Title: Candida albicans CAT1, Peroxisomal catalase

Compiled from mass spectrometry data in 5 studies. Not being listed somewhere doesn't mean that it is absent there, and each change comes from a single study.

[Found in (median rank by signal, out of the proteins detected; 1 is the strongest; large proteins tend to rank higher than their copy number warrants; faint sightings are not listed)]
• cultured cells  #210 of 3600 (3 studies, 110 to 640)
• bone marrow-derived macrophages (Mus musculus with Candida albicans)  #720 of 9300 (1 study)

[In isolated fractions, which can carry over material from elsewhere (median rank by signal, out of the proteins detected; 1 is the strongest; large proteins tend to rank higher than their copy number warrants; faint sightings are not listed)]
• cultured cells, mitochondria  #25 of 2000 (1 study)

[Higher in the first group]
• Candida albicans cells; gid5 deletion vs wild type: 1.7× (n=3)

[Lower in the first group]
• Candida albicans SC5314 cells; Lee medium vs YNB minimal medium: 2.2× (n=4)